Proteins in a mitochondria-enriched fraction from saline-injected C3H/HeJ mouse liver [1-218 of 2185]

Mitochondria were isolated by differential centrifugation from the livers of adult C3H/HeJ mice that had received a saline injection as pups, the vehicle control for a diethylnitrosamine liver-cancer model. The fraction was digested and analysed by label-free mass spectrometry.

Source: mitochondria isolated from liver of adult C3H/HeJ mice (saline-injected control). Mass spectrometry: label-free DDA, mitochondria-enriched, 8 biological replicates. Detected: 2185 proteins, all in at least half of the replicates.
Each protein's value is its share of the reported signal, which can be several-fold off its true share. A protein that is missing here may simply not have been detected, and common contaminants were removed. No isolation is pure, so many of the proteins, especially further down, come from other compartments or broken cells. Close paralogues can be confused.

Rank,Gene,Accession,Protein,Amount (%),Annotated in
1,Cps1,Q8C196,"Carbamoyl-phosphate synthase [ammonia], mitochondrial",17,mitochondrion and nucleus
2,Cat,P24270,Catalase,5,peroxisome
3,Scp2,P32020,Sterol carrier protein 2,3.6,cytoplasm and peroxisome
4,Uox,P25688,Uricase,3.5,peroxisome and mitochondrion
5,Atp5f1a,Q03265,"ATP synthase F(1) complex subunit alpha, mitochondrial",1.8,mitochondrion and cell membrane
6,Glud1,P26443,"Glutamate dehydrogenase 1, mitochondrial",1.8,mitochondrion and endoplasmic reticulum
7,Acaa2,Q8BWT1,"3-ketoacyl-CoA thiolase, mitochondrial",1.7,mitochondrion
8,Atp5f1b,P56480,"ATP synthase F(1) complex catalytic subunit beta, mitochondrial",1.5,mitochondrion
9,Aldh2,P47738,"Aldehyde dehydrogenase, mitochondrial",1.3,mitochondrion
10,Ehhadh,Q9DBM2,Peroxisomal bifunctional enzyme,1.2,peroxisome
11,Hmgcs2,P54869,"Hydroxymethylglutaryl-CoA synthase, mitochondrial",1.1,mitochondrion
12,Got2,P05202,"Aspartate aminotransferase, mitochondrial",1.1,mitochondrion and cell membrane
13,Hsd17b4,P51660,Peroxisomal multifunctional enzyme type 2,1,peroxisome
14,Pc,Q05920,"Pyruvate carboxylase, mitochondrial",0.91,mitochondrion
15,Hspd1,P63038,"60 kDa heat shock protein, mitochondrial",0.84,mitochondrion
16,Dmgdh,Q9DBT9,"Dimethylglycine dehydrogenase, mitochondrial",0.83,mitochondrion
17,P4hb,P09103,Protein disulfide-isomerase,0.82,endoplasmic reticulum and melanosome
18,Etfb,Q9DCW4,Electron transfer flavoprotein subunit beta,0.78,mitochondrion
19,Ephx2,P34914,Bifunctional epoxide hydrolase 2,0.75,cytoplasm and peroxisome
20,Etfa,Q99LC5,"Electron transfer flavoprotein subunit alpha, mitochondrial",0.69,mitochondrion
21,Acat1,Q8QZT1,"Acetyl-CoA acetyltransferase, mitochondrial",0.65,mitochondrion
22,Acaa1b,Q8VCH0,"3-ketoacyl-CoA thiolase B, peroxisomal",0.64,peroxisome
23,Mdh2,P08249,"Malate dehydrogenase, mitochondrial",0.63,mitochondrion
24,Sardh,Q99LB7,"Sarcosine dehydrogenase, mitochondrial",0.62,mitochondrion
25,Hspa5,P20029,Endoplasmic reticulum chaperone BiP,0.62,endoplasmic reticulum and melanosome
26,Pdia3,P27773,Protein disulfide-isomerase A3,0.59,endoplasmic reticulum and melanosome
27,Hadha,Q8BMS1,"Trifunctional enzyme subunit alpha, mitochondrial",0.59,mitochondrion
28,Aldh6a1,Q9EQ20,"Methylmalonate-semialdehyde/malonate-semialdehyde dehydrogenase [acylating], mitochondrial",0.58,mitochondrion
29,Otc,P11725,"Ornithine transcarbamylase, mitochondrial",0.56,mitochondrion
30,Hsp90b1,P08113,Endoplasmin,0.5,endoplasmic reticulum and sarcoplasmic reticulum lumen
31,Calr,P14211,Calreticulin,0.47,endoplasmic reticulum and cytoplasm
32,Ces1d,Q8VCT4,Carboxylesterase 1D,0.45,endoplasmic reticulum and cytoplasm
33,Acsl1,P41216,Long-chain-fatty-acid--CoA ligase 1,0.45,mitochondrion and peroxisome
34,Alb,P07724,Albumin,0.37,secreted
35,Sdha,Q8K2B3,"Succinate dehydrogenase [ubiquinone] flavoprotein subunit, mitochondrial",0.37,mitochondrion
36,Hadhb,Q99JY0,"Trifunctional enzyme subunit beta, mitochondrial",0.36,mitochondrion and endoplasmic reticulum
37,Hspa9,P38647,"Stress-70 protein, mitochondrial",0.36,mitochondrion and nucleus
38,Aco2,Q99KI0,"Aconitate hydratase, mitochondrial",0.35,mitochondrion
39,Mgst1,Q91VS7,Microsomal glutathione S-transferase 1,0.35,endoplasmic reticulum and mitochondrion
40,Hspe1,Q64433,"10 kDa heat shock protein, mitochondrial",0.34,mitochondrion
41,Agxt,O35423,Alanine--glyoxylate aminotransferase,0.32,peroxisome and mitochondrion
42,Aldh4a1,Q8CHT0,"Delta-1-pyrroline-5-carboxylate dehydrogenase, mitochondrial",0.32,mitochondrion
43,Acaa1a,Q921H8,"3-ketoacyl-CoA thiolase A, peroxisomal",0.31,peroxisome
44,Uqcrc1,Q9CZ13,"Cytochrome b-c1 complex subunit 1, mitochondrial",0.3,mitochondrion
45,Tst,P52196,Thiosulfate sulfurtransferase,0.3,mitochondrion
46,Cyb5a,P56395,Cytochrome b5,0.29,endoplasmic reticulum and microsome membrane
47,Hacl1,Q9QXE0,2-hydroxyacyl-CoA lyase 1,0.29,peroxisome
48,Acox2,Q9QXD1,Peroxisomal acyl-coenzyme A oxidase 2,0.29,peroxisome
49,Acads,Q07417,"Short-chain specific acyl-CoA dehydrogenase, mitochondrial",0.28,mitochondrion
50,Abcd3,P55096,ATP-binding cassette sub-family D member 3,0.28,peroxisome
51,Etfdh,Q921G7,"Electron transfer flavoprotein-ubiquinone oxidoreductase, mitochondrial",0.27,mitochondrion
52,Uqcrc2,Q9DB77,"Cytochrome b-c1 complex subunit 2, mitochondrial",0.27,mitochondrion
53,Mttp,O08601,Microsomal triglyceride transfer protein large subunit,0.27,endoplasmic reticulum and Golgi
54,Pecr,Q99MZ7,Peroxisomal trans-2-enoyl-CoA reductase,0.27,peroxisome
55,Atp5po,Q9DB20,"ATP synthase peripheral stalk subunit OSCP, mitochondrial",0.27,mitochondrion
56,Hadh,Q61425,"Hydroxyacyl-coenzyme A dehydrogenase, mitochondrial",0.26,mitochondrion and nucleus
57,Decr1,Q9CQ62,"2,4-dienoyl-CoA reductase [(3E)-enoyl-CoA-producing], mitochondrial",0.26,mitochondrion
58,Oat,P29758,"Ornithine aminotransferase, mitochondrial",0.25,mitochondrion
59,Pygl,Q9ET01,"Glycogen phosphorylase, liver form",0.25,cytoplasm and cytosol
60,Acadvl,P50544,"Very long-chain specific acyl-CoA dehydrogenase, mitochondrial",0.25,mitochondrion
61,Aldh7a1,Q9DBF1,Alpha-aminoadipic semialdehyde dehydrogenase,0.25,cytoplasm and cytosol
62,Fmo5,P97872,Flavin-containing monooxygenase 5,0.24,microsome membrane and endoplasmic reticulum
63,Cox5a,P12787,"Cytochrome c oxidase subunit 5A, mitochondrial",0.24,mitochondrion
64,Dhrs4,Q99LB2,Dehydrogenase/reductase SDR family member 4,0.24,peroxisome
65,Bdh1,Q80XN0,"D-beta-hydroxybutyrate dehydrogenase, mitochondrial",0.23,mitochondrion
66,Echs1,Q8BH95,"Enoyl-CoA hydratase, mitochondrial",0.23,mitochondrion
67,Pipox,Q9D826,Peroxisomal sarcosine oxidase,0.23,peroxisome
68,Ppib,P24369,Peptidyl-prolyl cis-trans isomerase B,0.23,endoplasmic reticulum and melanosome
69,Bphl,Q8R164,Serine hydrolase BPHL,0.23,mitochondrion
70,Acad11,Q80XL6,Acyl-CoA dehydrogenase family member 11,0.23,peroxisome and mitochondrion
71,Ces2a,Q8QZR3,Pyrethroid hydrolase Ces2a,0.22,microsome
72,Cox4i1,P19783,"Cytochrome c oxidase subunit 4 isoform 1, mitochondrial",0.22,mitochondrion
73,Vdac1,Q60932,Non-selective voltage-gated ion channel VDAC1,0.22,mitochondrion and cell membrane
74,Phyh,O35386,"Phytanoyl-CoA dioxygenase, peroxisomal",0.21,peroxisome
75,Cyb5r3,Q9DCN2,NADH-cytochrome b5 reductase 3,0.21,endoplasmic reticulum and mitochondrion
76,Mtarc2,Q922Q1,Mitochondrial amidoxime reducing component 2,0.21,mitochondrion and peroxisome
77,Tf,Q921I1,Serotransferrin,0.2,secreted
78,Atp5pd,Q9DCX2,"ATP synthase peripheral stalk subunit d, mitochondrial",0.2,mitochondrion
79,Abat,P61922,"4-aminobutyrate aminotransferase, mitochondrial",0.2,mitochondrion
80,Mug1,P28665,Murinoglobulin-1,0.2,secreted
81,Rpsa,P14206,Small ribosomal subunit protein uS2,0.2,cell membrane and cytoplasm
82,Ces3a,Q63880,Carboxylesterase 3A,0.19,endoplasmic reticulum
83,Sdhb,Q9CQA3,"Succinate dehydrogenase [ubiquinone] iron-sulfur subunit, mitochondrial",0.19,mitochondrion
84,Bhmt,O35490,Betaine--homocysteine S-methyltransferase 1,0.19,cytoplasm and cytosol
85,Suclg2,Q9Z2I8,"Succinate--CoA ligase [GDP-forming] subunit beta, mitochondrial",0.19,mitochondrion
86,Slc27a5,Q4LDG0,Long-chain fatty acid transport protein 5,0.19,endoplasmic reticulum and microsome
87,Nipsnap1,O55125,Protein NipSnap homolog 1,0.19,mitochondrion
88,Gm4952,Q5FW57,Glycine N-acyltransferase-like protein,0.19,mitochondrion
89,Hao1,Q9WU19,2-Hydroxyacid oxidase 1,0.19,peroxisome
90,Cyp2c29,Q64458,Cytochrome P450 2C29,0.18,endoplasmic reticulum and microsome membrane
91,Acadm,P45952,"Medium-chain specific acyl-CoA dehydrogenase, mitochondrial",0.18,mitochondrion
92,Phb2,O35129,Prohibitin-2,0.18,mitochondrion and cytoplasm
93,Aass,Q99K67,"Alpha-aminoadipic semialdehyde synthase, mitochondrial",0.17,mitochondrion
94,Baat,Q91X34,Bile acid-CoA:amino acid N-acyltransferase,0.17,cytoplasm and cytosol
95,Pdia6,Q922R8,Protein disulfide-isomerase A6,0.17,endoplasmic reticulum and cell membrane
96,Rpn1,Q91YQ5,Dolichyl-diphosphooligosaccharide--protein glycosyltransferase subunit 1,0.17,endoplasmic reticulum
97,Ces1f,Q91WU0,Carboxylesterase 1F,0.17,lipid droplet and cytoplasm
98,Pcca,Q91ZA3,"Propionyl-CoA carboxylase alpha chain, mitochondrial",0.17,mitochondrion
99,Acsm1,Q91VA0,"Acyl-coenzyme A synthetase ACSM1, mitochondrial",0.16,mitochondrion
100,Atp5f1d,Q9D3D9,"ATP synthase F(1) complex subunit delta, mitochondrial",0.16,mitochondrion
101,Ctsd,P18242,Cathepsin D,0.16,lysosome and melanosome
102,Ivd,Q9JHI5,"Isovaleryl-CoA dehydrogenase, mitochondrial",0.16,mitochondrion
103,Pdia4,P08003,Protein disulfide-isomerase A4,0.16,endoplasmic reticulum and melanosome
104,Dld,O08749,"Dihydrolipoyl dehydrogenase, mitochondrial",0.15,mitochondrion and nucleus
105,Phb,Phb,Prohibitin,0.15,
106,Gpx1,P11352,Glutathione peroxidase 1,0.15,cytoplasm and mitochondrion
107,Gstk1,Q9DCM2,Glutathione S-transferase kappa 1,0.15,mitochondrion
108,Amacr,O09174,Alpha-methylacyl-CoA racemase,0.15,peroxisome and mitochondrion
109,Aifm1,Q9Z0X1,"Apoptosis-inducing factor 1, mitochondrial",0.15,mitochondrion and cytoplasm
110,Atp5f1c,Q91VR2,"ATP synthase F(1) complex subunit gamma, mitochondrial",0.15,mitochondrion
111,Ak2,Q9WTP6,"Adenylate kinase 2, mitochondrial",0.15,mitochondrion
112,Suclg1,Q9WUM5,"Succinate--CoA ligase [ADP/GDP-forming] subunit alpha, mitochondrial",0.15,mitochondrion
113,Acadl,P51174,"Long-chain specific acyl-CoA dehydrogenase, mitochondrial",0.15,mitochondrion
114,Slc25a5,P51881,ADP/ATP translocase 2,0.15,mitochondrion and membrane
115,Ndufs1,Q91VD9,"NADH-ubiquinone oxidoreductase 75 kDa subunit, mitochondrial",0.15,mitochondrion
116,Prdx5,P99029,"Peroxiredoxin-5, mitochondrial",0.14,mitochondrion and cytoplasm
117,Bckdha,P50136,"2-oxoisovalerate dehydrogenase subunit alpha, mitochondrial",0.14,mitochondrion
118,Nnt,Q61941,"NAD(P) transhydrogenase, mitochondrial",0.14,mitochondrion
119,Agxt2,Q3UEG6,"Alanine--glyoxylate aminotransferase 2, mitochondrial",0.14,mitochondrion
120,Rps3,P62908,Small ribosomal subunit protein uS3,0.14,cytoplasm and nucleus
121,Actb,P60710,"Actin, cytoplasmic 1",0.14,cytoplasm and cytoskeleton
122,Hsd17b10,O08756,3-hydroxyacyl-CoA dehydrogenase type-2,0.14,mitochondrion
123,Ctsb,P10605,Cathepsin B,0.14,lysosome and melanosome
124,Dhtkd1,A2ATU0,2-oxoadipate dehydrogenase complex component E1,0.13,mitochondrion
125,Idh2,P54071,"Isocitrate dehydrogenase [NADP], mitochondrial",0.13,mitochondrion
126,Rpl12,P35979,Large ribosomal subunit protein uL11,0.13,cytoplasm
127,Cyp2e1,Q05421,Cytochrome P450 2E1,0.13,endoplasmic reticulum and microsome membrane
128,Rack1,P68040,Small ribosomal subunit protein RACK1,0.13,cell membrane and cytoplasm
129,Shmt2,Q9CZN7,"Serine hydroxymethyltransferase, mitochondrial",0.13,mitochondrion and cytoplasm
130,Cox6b1,P56391,Cytochrome c oxidase subunit 6B1,0.13,mitochondrion
131,Sucla2,Q9Z2I9,"Succinate--CoA ligase [ADP-forming] subunit beta, mitochondrial",0.13,mitochondrion
132,Gcdh,Q60759,"Glutaryl-CoA dehydrogenase, mitochondrial",0.13,mitochondrion
133,Ddost,O54734,Dolichyl-diphosphooligosaccharide--protein glycosyltransferase 48 kDa subunit,0.13,endoplasmic reticulum
134,Gatd3a,Gatd3a,"Glutamine amidotransferase-like class 1 domain-containing protein 3A, mitochondrial",0.13,
135,Fabp1,P12710,"Fatty acid-binding protein, liver",0.13,cytoplasm
136,Slc27a2,O35488,Long-chain fatty acid transport protein 2,0.12,endoplasmic reticulum and peroxisome
137,Atp1a1,Q8VDN2,Sodium/potassium-transporting ATPase subunit alpha-1,0.12,cell membrane and basolateral cell membrane
138,Cpt2,P52825,"Carnitine O-palmitoyltransferase 2, mitochondrial",0.12,mitochondrion
139,Suox,Q8R086,"Sulfite oxidase, mitochondrial",0.12,mitochondrion
140,Atp5pf,P97450,"ATP synthase peripheral stalk subunit F6, mitochondrial",0.12,mitochondrion
141,Uqcrb,Q9D855,Cytochrome b-c1 complex subunit 7,0.12,mitochondrion
142,Nudt7,Q99P30,Peroxisomal coenzyme A diphosphatase NUDT7,0.12,peroxisome
143,Ces1,Q8VCC2,Liver carboxylesterase 1,0.12,endoplasmic reticulum and cytoplasm
144,Ass1,P16460,Argininosuccinate synthase,0.12,cytoplasm and cytosol
145,Snd1,Q78PY7,Staphylococcal nuclease domain-containing protein 1,0.12,cytoplasm and nucleus
146,Pgrmc1,O55022,Membrane-associated progesterone receptor component 1,0.12,microsome membrane and endoplasmic reticulum
147,Glyat,Q91XE0,Glycine N-acyltransferase,0.12,mitochondrion
148,Hmgcl,P38060,"Hydroxymethylglutaryl-CoA lyase, mitochondrial",0.11,mitochondrion and peroxisome
149,Ak3,Q9WTP7,"GTP:AMP phosphotransferase AK3, mitochondrial",0.11,mitochondrion
150,Slc25a13,Q9QXX4,"Electrogenic aspartate/glutamate antiporter SLC25A13, mitochondrial",0.11,mitochondrion
151,Cyp1a2,P00186,Cytochrome P450 1A2,0.11,endoplasmic reticulum and microsome membrane
152,Idh1,O88844,Isocitrate dehydrogenase [NADP] cytoplasmic,0.11,cytoplasm and cytosol
153,Gys2,Q8VCB3,"Glycogen [starch] synthase, liver",0.11,
154,Fh,P97807,"Fumarate hydratase, mitochondrial",0.11,mitochondrion and cytoplasm
155,Cyp2a12,P56593,Cytochrome P450 2A12,0.11,endoplasmic reticulum and microsome membrane
156,Sod2,P09671,"Superoxide dismutase [Mn], mitochondrial",0.11,mitochondrion
157,Psap,Q61207,Prosaposin,0.11,secreted and lysosome
158,Rplp0,P14869,Large ribosomal subunit protein uL10,0.11,nucleus and cytoplasm
159,Acsm5,Q8BGA8,"Acyl-coenzyme A synthetase ACSM5, mitochondrial",0.11,mitochondrion
160,Apoe,P08226,Apolipoprotein E,0.11,secreted and extracellular space
161,Hibadh,Q99L13,"3-hydroxyisobutyrate dehydrogenase, mitochondrial",0.11,mitochondrion
162,Rps3a,P97351,Small ribosomal subunit protein eS1,0.1,cytoplasm and nucleus
163,Rpl17,Q9CPR4,Large ribosomal subunit protein uL22,0.1,cytoplasm
164,Ndufv1,Q91YT0,"NADH dehydrogenase [ubiquinone] flavoprotein 1, mitochondrial",0.1,mitochondrion
165,Eci1,P42125,"Enoyl-CoA delta isomerase 1, mitochondrial",0.1,mitochondrion
166,Rps8,P62242,Small ribosomal subunit protein eS8,0.1,cytoplasm and membrane
167,Mccc2,Q3ULD5,"Methylcrotonoyl-CoA carboxylase beta chain, mitochondrial",0.097,mitochondrion
168,Ugt2b17,P17717,UDP-glucuronosyltransferase 2B17,0.096,endoplasmic reticulum
169,Acsl5,Q8JZR0,Long-chain-fatty-acid--CoA ligase 5,0.096,mitochondrion and endoplasmic reticulum
170,Mmut,P16332,"Methylmalonyl-CoA mutase, mitochondrial",0.095,mitochondrion and cytoplasm
171,Pdia5,Q921X9,Protein disulfide-isomerase A5,0.094,endoplasmic reticulum
172,Maob,Q8BW75,Amine oxidase [flavin-containing] B,0.093,mitochondrion
173,Ech1,O35459,"Delta(3,5)-Delta(2,4)-dienoyl-CoA isomerase, mitochondrial",0.093,mitochondrion and peroxisome
174,Mccc1,Q99MR8,"Methylcrotonoyl-CoA carboxylase subunit alpha, mitochondrial",0.092,mitochondrion
175,Dlst,Q9D2G2,"Dihydrolipoyllysine-residue succinyltransferase component of 2-oxoglutarate dehydrogenase complex, mitochondrial",0.092,mitochondrion and nucleus
176,Aldh1b1,Q9CZS1,"Aldehyde dehydrogenase X, mitochondrial",0.091,mitochondrion
177,Rpn2,Q9DBG6,Dolichyl-diphosphooligosaccharide--protein glycosyltransferase subunit 2,0.091,endoplasmic reticulum
178,Ugt2a3,Q8BWQ1,UDP-glucuronosyltransferase 2A3,0.09,membrane
179,Cyb5b,Q9CQX2,Cytochrome b5 type B,0.089,mitochondrion
180,Rplp2,P99027,Large ribosomal subunit protein P2,0.088,
181,Cyp27a1,Q9DBG1,"Sterol 26-hydroxylase, mitochondrial",0.088,mitochondrion
182,Cs,Q9CZU6,"Citrate synthase, mitochondrial",0.087,mitochondrion
183,Atp5pb,Q9CQQ7,"ATP synthase peripheral stalk subunit b, mitochondrial",0.087,mitochondrion
184,Cyp3a11,Q64459,Cytochrome P450 3A11,0.087,endoplasmic reticulum and microsome membrane
185,Eci2,Q9WUR2,Enoyl-CoA delta isomerase 2,0.086,mitochondrion and peroxisome
186,Cyp2f2,P33267,Cytochrome P450 2F2,0.086,endoplasmic reticulum and microsome membrane
187,Rps4x,P62702,Small ribosomal subunit protein eS4,0.086,cytoplasm and nucleus
188,Gulo,P58710,L-gulonolactone oxidase,0.085,microsome membrane and endoplasmic reticulum
189,Ephx1,Q9D379,Epoxide hydrolase 1,0.084,microsome membrane and endoplasmic reticulum
190,Pccb,Q99MN9,"Propionyl-CoA carboxylase beta chain, mitochondrial",0.084,mitochondrion
191,Chdh,Q8BJ64,"Choline dehydrogenase, mitochondrial",0.082,mitochondrion
192,Aldob,Q91Y97,Fructose-bisphosphate aldolase B,0.082,cytoplasm and cytosol
193,Lgals9,O08573,Galectin-9,0.081,cytoplasm and nucleus
194,Tufm,Q8BFR5,"Elongation factor Tu, mitochondrial",0.081,mitochondrion
195,Keg1,Q9DCY0,Glycine N-acyltransferase-like protein Keg1,0.08,cytoplasm and cytoskeleton
196,Lonp1,Q8CGK3,"Lon protease homolog, mitochondrial",0.08,mitochondrion
197,Prdx3,P20108,"Thioredoxin-dependent peroxide reductase, mitochondrial",0.079,mitochondrion and cytoplasm
198,Por,P37040,NADPH--cytochrome P450 reductase,0.079,endoplasmic reticulum
199,Mup2,P11589,Major urinary protein 2,0.079,secreted
200,Gpd1,P13707,"Glycerol-3-phosphate dehydrogenase [NAD(+)], cytoplasmic",0.078,cytoplasm
201,Aldh3a2,P47740,Aldehyde dehydrogenase family 3 member A2,0.078,membrane and microsome membrane
202,Hsd3b5,Q61694,NADPH-dependent 3-keto-steroid reductase Hsd3b5,0.078,endoplasmic reticulum and mitochondrion
203,Gpd2,Q64521,"Glycerol-3-phosphate dehydrogenase, mitochondrial",0.077,mitochondrion
204,Cox5b,P19536,"Cytochrome c oxidase subunit 5B, mitochondrial",0.077,mitochondrion
205,Rpl6,P47911,Large ribosomal subunit protein eL6,0.076,cytoplasm and cytosol
206,C1qbp,O35658,"Complement component 1 Q subcomponent-binding protein, mitochondrial",0.076,mitochondrion and nucleus
207,Cox6a1,P43024,"Cytochrome c oxidase subunit 6A1, mitochondrial",0.075,mitochondrion
208,Prodh,Q9WU79,"Proline dehydrogenase 1, mitochondrial",0.075,mitochondrion
209,Ogdh,Q60597,2-oxoglutarate dehydrogenase complex component E1,0.074,mitochondrion and nucleus
210,Pdhb,Q9D051,"Pyruvate dehydrogenase E1 component subunit beta, mitochondrial",0.073,mitochondrion
211,Sod1,P08228,Superoxide dismutase [Cu-Zn],0.073,cytoplasm and nucleus
212,Aadac,Q99PG0,Arylacetamide deacetylase,0.072,endoplasmic reticulum and microsome membrane
213,Ca3,P16015,Carbonic anhydrase 3,0.072,cytoplasm
214,Cyc1,Q9D0M3,"Cytochrome c1, heme protein, mitochondrial",0.071,mitochondrion
215,Rps19,Q9CZX8,Small ribosomal subunit protein eS19,0.071,cytoplasm and nucleus
216,Ces2e,Q8BK48,Pyrethroid hydrolase Ces2e,0.071,microsome
217,Mpst,Q99J99,3-mercaptopyruvate sulfurtransferase,0.071,cytoplasm and mitochondrion
218,Hspa8,P63017,Heat shock cognate 71 kDa protein,0.07,cytoplasm and melanosome

Carbamoyl-phosphate synthase 1 dominates, as expected for hepatocyte mitochondria, where it runs the first step of the urea cycle. Catalase, uricase and several peroxisomal β-oxidation enzymes rank high, and ER chaperones such as BiP, calreticulin and protein disulfide-isomerase also appear, so this is a crude mitochondrial fraction that carries peroxisomes and microsomes along with the mitochondria.